**Sus scrofa CHD8 Chromodomain-helicase-DNA-binding protein 8**

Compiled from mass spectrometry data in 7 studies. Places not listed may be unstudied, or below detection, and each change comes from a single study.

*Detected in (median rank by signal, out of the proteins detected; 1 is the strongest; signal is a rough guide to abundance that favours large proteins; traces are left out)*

- longissimus dorsi muscle: #790 of 5100 (1 study)
- granulosa cells: #1300 of 3700 (2 studies, 1100 to 1400)
- pancreatic ductal organoids: #4500 of 8300 (1 study)
- anterior pituitary cells: #4000 of 6400 (1 study)
- pancreas: #4100 of 6500 (2 studies)

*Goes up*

- longissimus dorsi muscle of large-body Lijiang pigs; 6 months vs 0 months old, large-body Lijiang pigs: 15x (n=3)
- longissimus dorsi muscle of small-body Lijiang pigs; 6 months vs 0 months old, small-body Lijiang pigs: 1.6x (n=3)